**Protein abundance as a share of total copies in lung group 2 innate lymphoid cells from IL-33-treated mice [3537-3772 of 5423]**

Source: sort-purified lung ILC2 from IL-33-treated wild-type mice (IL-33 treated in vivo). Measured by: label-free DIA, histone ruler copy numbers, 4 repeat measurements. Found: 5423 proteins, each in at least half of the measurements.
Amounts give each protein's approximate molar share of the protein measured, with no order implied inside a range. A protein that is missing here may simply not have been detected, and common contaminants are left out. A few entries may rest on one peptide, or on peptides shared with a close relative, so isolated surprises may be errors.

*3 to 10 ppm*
gene	description
Abhd15	Protein ABHD15
Acy1	Aminoacylase-1
Ahcyl1	S-adenosylhomocysteine hydrolase-like protein 1
Aida	Axin interactor, dorsalization-associated protein
Aldh4a1	Delta-1-pyrroline-5-carboxylate dehydrogenase, mitochondrial
Aldh7a1	Alpha-aminoadipic semialdehyde dehydrogenase
Apoh	Beta-2-glycoprotein 1
Arhgap27	Rho GTPase-activating protein 27
Arl2bp	ADP-ribosylation factor-like protein 2-binding protein
Arl5a	ADP-ribosylation factor-like protein 5A
Atpaf1	ATP synthase mitochondrial F1 complex assembly factor 1
B4galt6	Beta-1,4-galactosyltransferase 6
Bcl10	B-cell lymphoma/leukemia 10
Bhlhe40	Class E basic helix-loop-helix protein 40
Bms1	BMS1 homolog, ribosome assembly protein (Yeast)
Bnip1	Vesicle transport protein SEC20
Bola3	BolA-like protein 3
Btaf1	B-TFIID TATA-box-binding protein-associated factor 1
Ccdc90b	Coiled-coil domain-containing protein 90B, mitochondrial
Cmss1	Protein CMSS1
Cnot8	CCR4-NOT transcription complex subunit 8
Coa3	Cytochrome c oxidase assembly factor 3 homolog, mitochondrial
Coa6	Cytochrome c oxidase assembly factor 6 homolog
Cog2	Conserved oligomeric Golgi complex subunit 2
Commd4	COMM domain-containing protein 4
Cpm	Carboxypeptidase M
Cpn1	Carboxypeptidase N catalytic chain
Ctbp2	C-terminal-binding protein 2
Cttn	Src substrate cortactin
Cutc	Copper homeostasis protein cutC homolog
Dcaf1	DDB1- and CUL4-associated factor 1
Dennd10	DENN domain-containing protein 10
Dhx30	ATP-dependent RNA helicase DHX30
Dido1	Death-inducer obliterator 1
Dnaaf10	Dynein axonemal assembly factor 10
Eea1	Early endosome antigen 1
Eef1akmt2	EEF1A lysine methyltransferase 2
Efr3a	Protein EFR3 homolog A
Elp6	Elongator complex protein 6
Engase	Cytosolic endo-beta-N-acetylglucosaminidase
Erbin	Erbin
Exoc7	Exocyst complex component 7
Fam32a	Protein FAM32A
Fosl2	Fos-related antigen 2
Fuca1	Tissue alpha-L-fucosidase
Gcdh	Glutaryl-CoA dehydrogenase, mitochondrial
Glmn	Glomulin
Gnl1	Guanine nucleotide-binding protein-like 1
Gnpat	Dihydroxyacetone phosphate acyltransferase
Golm1	Golgi membrane protein 1
Gphn	Gephyrin
Gtf2h4	General transcription factor IIH subunit 4
Hcfc2	Host cell factor 2
Hsd11b1	11-beta-hydroxysteroid dehydrogenase 1
Ints2	Integrator complex subunit 2
Ipo11	Importin-11
Irak4	Interleukin-1 receptor-associated kinase 4
Ivns1abp	Influenza virus NS1A-binding protein homolog
Jak1	Tyrosine-protein kinase JAK1
Jmjd6	Bifunctional arginine demethylase and lysyl-hydroxylase JMJD6
Kat8	Histone acetyltransferase KAT8
Kcnab1	Voltage-gated potassium channel subunit beta-1
Kif4	Chromosome-associated kinesin KIF4
Kit	Mast/stem cell growth factor receptor Kit
Kri1	Protein KRI1 homolog
Lclat1	Lysocardiolipin acyltransferase 1
Leo1	RNA polymerase-associated protein LEO1
Med8	Mediator of RNA polymerase II transcription subunit 8
Mia2	Melanoma inhibitory activity protein 2
Micu1	Calcium uptake protein 1, mitochondrial
Mphosph10	U3 small nucleolar ribonucleoprotein protein MPP10
Mrpl51	Large ribosomal subunit protein mL51
Mtmr9	Myotubularin-related protein 9
Mug1	Murinoglobulin-1
Nanp	N-acylneuraminate-9-phosphatase
Ndrg1	Protein NDRG1
Ndufb8	NADH dehydrogenase [ubiquinone] 1 beta subcomplex subunit 8, mitochondrial
Nfya	Nuclear transcription factor Y subunit alpha
Nmd3	60S ribosomal export protein NMD3
Noc3l	Nucleolar complex protein 3 homolog
Nol12	Nucleolar protein 12
Nsmce3	Non-structural maintenance of chromosomes element 3 homolog
Nsun7	Putative methyltransferase NSUN7
Ntmt1	N-terminal Xaa-Pro-Lys N-methyltransferase 1
P10404	MLV-related proviral Env polyprotein
Pctp	Phosphatidylcholine transfer protein
Pdcl	Phosducin-like protein
Pecr	Peroxisomal trans-2-enoyl-CoA reductase
Plcg1	1-phosphatidylinositol 4,5-bisphosphate phosphodiesterase gamma-1
Plekhf1	Pleckstrin homology domain-containing family F member 1
Pnpo	Pyridoxine-5'-phosphate oxidase
Pon3	Serum paraoxonase/lactonase 3
Prpf18	Pre-mRNA-splicing factor 18
Psmg3	Proteasome assembly chaperone 3
Ptpn22	Tyrosine-protein phosphatase non-receptor type 22
Qtrt2	Queuine tRNA-ribosyltransferase accessory subunit 2
Rabac1	Prenylated Rab acceptor protein 1
Rabgef1	Rab5 GDP/GTP exchange factor
Reep4	Receptor expression-enhancing protein 4
Rpp14	Ribonuclease P protein subunit p14
Sbf1	Myotubularin-related protein 5
Scaf11	SR-related CTD-associated factor 11
Scarb2	Lysosome membrane protein 2
Scyl2	SCY1-like protein 2
Sema4b	Semaphorin-4B
Sema4d	Semaphorin-4D
Senp7	Sentrin-specific protease 7
Sephs2	Selenide, water dikinase 2
Septin8	Septin-8
Serping1	Plasma protease C1 inhibitor
Setd7	Histone-lysine N-methyltransferase SETD7
Sik3	Serine/threonine-protein kinase SIK3
Sirt1	NAD-dependent protein deacetylase sirtuin-1
Slc25a19	Mitochondrial thiamine pyrophosphate carrier
Smad3	Mothers against decapentaplegic homolog 3
Smim15	Small integral membrane protein 15
Snx27	Sorting nexin-27
Suv39h2	Histone-lysine N-methyltransferase SUV39H2
Tars2	Threonine--tRNA ligase, mitochondrial
Tia1	Cytotoxic granule associated RNA binding protein TIA1
Timm22	Mitochondrial import inner membrane translocase subunit Tim22
Tmem106b	Transmembrane protein 106B
Tmem115	Transmembrane protein 115
Tmem230	Transmembrane protein 230
Tnip1	TNFAIP3-interacting protein 1
Tomm20	Mitochondrial import receptor subunit TOM20 homolog
Tomm22	Mitochondrial import receptor subunit TOM22 homolog
Tppp	Tubulin polymerization-promoting protein
Trabd	TraB domain-containing protein
Ube4b	Ubiquitin conjugation factor E4 B
Wdr48	WD repeat-containing protein 48
Wdr70	WD repeat-containing protein 70
Wdr89	WD repeat-containing protein 89
Xpo4	Exportin-4
Yipf4	Protein YIPF4
Ylpm1	YLP motif-containing protein 1
Zcchc10	Zinc finger CCHC domain-containing protein 10
Zmynd8	Zinc finger, MYND-type-containing 8

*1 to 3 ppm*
gene	description
Adissp	Adipose-secreted signaling protein
Agfg2	Arf-GAP domain and FG repeat-containing protein 2
Akap8l	A-kinase anchor protein 8-like
Arxes1/Arxes2	Adipocyte-related X-chromosome expressed sequence 1
Atg4b	Cysteine protease ATG4B
Atp6v1d	V-type proton ATPase subunit D
Card11	Caspase recruitment domain-containing protein 11
Carmil2	Capping protein, Arp2/3 and myosin-I linker protein 2
Ccz1	Vacuolar fusion protein CCZ1 homolog
Cd226	CD226 antigen
Cenpc	Centromere protein C
Champ1	Chromosome alignment-maintaining phosphoprotein 1
Cnot10	CCR4-NOT transcription complex subunit 10
Crtc3	CREB-regulated transcription coactivator 3
Cryzl1	Quinone oxidoreductase-like protein 1
Ctc1	CST complex subunit CTC1
Ddx31	ATP-dependent DNA helicase DDX31
Ddx51	ATP-dependent RNA helicase DDX51
Dhx37	DEAH (Asp-Glu-Ala-His) box polypeptide 37
Entpd5	Ectonucleoside triphosphate diphosphohydrolase 5
Exoc8	Exocyst complex component 8
Ezh2	Histone-lysine N-methyltransferase EZH2
Fahd2a	Oxaloacetate tautomerase Fahd2a, mitochondrial
Fgd3	FYVE, RhoGEF and PH domain-containing protein 3
Fnbp4	Formin-binding protein 4
Gins4	DNA replication complex GINS protein SLD5
Gpatch11	G patch domain-containing protein 11
Helz2	3'-5' exoribonuclease HELZ2
Hook3	Protein Hook homolog 3
Inf2	Inverted formin-2
Inhca	Inhibitor of carbonic anhydrase
Inmt	Indolethylamine N-methyltransferase
Ints5	Integrator complex subunit 5
Irf2	Interferon regulatory factor 2
Kiaa2013	Uncharacterized protein KIAA2013
Klhl41	Kelch-like protein 41
Kti12	Protein KTI12 homolog
Leprotl1	Leptin receptor overlapping transcript-like 1
Lmo4	LIM domain transcription factor LMO4
Mafg	Transcription factor MafG
Mccc2	Methylcrotonoyl-CoA carboxylase beta chain, mitochondrial
Med4	Mediator of RNA polymerase II transcription subunit 4
Mettl3	N(6)-adenosine-methyltransferase catalytic subunit METTL3
Mlkl	Mixed lineage kinase domain-like protein
Morf4l2	Mortality factor 4-like protein 2
Mtfr1l	Mitochondrial fission regulator 1-like
Mtres1	Mitochondrial transcription rescue factor 1
Naa35	N-alpha-acetyltransferase 35, NatC auxiliary subunit
Nacc1	Nucleus accumbens-associated protein 1
Ncor1	Nuclear receptor corepressor 1
Ndufaf3	NADH dehydrogenase [ubiquinone] 1 alpha subcomplex assembly factor 3
Nsmce4a	Non-structural maintenance of chromosomes element 4
Ntpcr	Cancer-related nucleoside-triphosphatase homolog
Nucb2	Nucleobindin-2
Nudt14	Uridine diphosphate glucose pyrophosphatase NUDT14
Otud4	OTU domain-containing protein 4
Pdlim7	PDZ and LIM domain protein 7
Pex11b	Peroxisomal membrane protein 11B
Ppip5k2	Inositol hexakisphosphate and diphosphoinositol-pentakisphosphate kinase 2
Prr14	Proline-rich protein 14
Q8C5K5	Uncharacterized protein CXorf38 homolog
Rabl3	Rab-like protein 3
Rassf1	Ras association domain-containing protein 1
Rbm38	RNA-binding protein 38
Retreg2	Reticulophagy regulator 2
Rmdn3	Regulator of microtubule dynamics protein 3
Rnaseh1	Ribonuclease H1
Rps6ka4	Ribosomal protein S6 kinase alpha-4
Rxrb	Retinoic acid receptor RXR-beta
Scamp4	Secretory carrier-associated membrane protein 4
Sdhd	Succinate dehydrogenase [ubiquinone] cytochrome b small subunit, mitochondrial
Senp3	Sentrin-specific protease 3
Sgsh	Heparan N-sulfatase
Skic3	Superkiller complex protein 3
Slc7a1	High affinity cationic amino acid transporter 1
Spg21	Maspardin
Strn4	Striatin-4
Stx8	Syntaxin-8
Sumf2	Inactive C-alpha-formylglycine-generating enzyme 2
Tbcel	Tubulin-specific chaperone cofactor E-like protein
Tex264	Testis-expressed protein 264 homolog
Tmem87a	Transmembrane protein 87A
Tmppe	Transmembrane protein with metallophosphoesterase domain
Tnfrsf18	Tumor necrosis factor receptor superfamily member 18
Trex1	Three-prime repair exonuclease 1
Ttc33	Tetratricopeptide repeat protein 33
Tut4	Terminal uridylyltransferase 4
Ube4a	Ubiquitin conjugation factor E4 A
Uhrf1	E3 ubiquitin-protein ligase UHRF1
Uprt	Uracil phosphoribosyltransferase homolog
Usf2	Upstream stimulatory factor 2
Utp20	Small subunit processome component 20 homolog
Wac	WW domain-containing adapter protein with coiled-coil
Washc5	WASH complex subunit 5
Wdr6	tRNA (34-2'-O)-methyltransferase regulator WDR6
Wnk1	Serine/threonine-protein kinase WNK1
Xrcc1	DNA repair protein XRCC1
Znf131	Zinc finger protein 131